# cheZ, Protein phosphatase CheZ in Pseudomonas aeruginosa [Q51434]

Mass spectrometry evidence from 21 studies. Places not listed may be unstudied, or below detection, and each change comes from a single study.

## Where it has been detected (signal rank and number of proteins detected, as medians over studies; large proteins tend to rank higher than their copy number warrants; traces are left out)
- cultured cells	#900 of 2600 (18 studies, middle half 740 to 1300)
- cultured cells (Pseudomonas aeruginosa with Pseudomonas phage phiKZ)	#1200 of 3000 (2 studies, 1000 to 1400)
- intracellular in epithelial cells (Pseudomonas aeruginosa with Homo sapiens)	#1800 of 4200 (1 study)

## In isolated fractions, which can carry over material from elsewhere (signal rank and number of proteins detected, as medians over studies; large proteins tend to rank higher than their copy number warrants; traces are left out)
- cultured cells, membranes	#780 of 3600 (1 study)

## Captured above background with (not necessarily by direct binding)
- probe-labelled, biotin-enriched proteins from Pseudomonas aeruginosa PAO1 cells; heme probe IW39 vs DMSO, cells grown in minimal medium: 2.5-fold (n=4)
- streptavidin enrichments of D3 probe-labelled proteins from Pseudomonas aeruginosa PAO1 cells; 100 µM D3 probe enrichment vs DMSO: 2.7-fold (n=4)